## Vibrio cholerae VC_A0176 (Methyl-accepting chemotaxis protein)

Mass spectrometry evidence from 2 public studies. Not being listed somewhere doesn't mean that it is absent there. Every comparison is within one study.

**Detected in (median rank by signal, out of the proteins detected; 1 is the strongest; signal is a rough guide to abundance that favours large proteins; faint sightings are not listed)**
- cultured cells; rank 600 of 2200 (1 study)

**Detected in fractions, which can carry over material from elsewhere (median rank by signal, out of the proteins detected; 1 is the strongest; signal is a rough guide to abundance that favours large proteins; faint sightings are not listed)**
- cultured cells, membranes; rank 220 of 1700 (1 study)

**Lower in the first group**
- rpoN knockout vs wild type — Vibrio cholerae cells — 1.4-fold (n=4)
- rpoN knockout vs parent strain — Vibrio cholerae N16961 cells — 2.1-fold (n=4)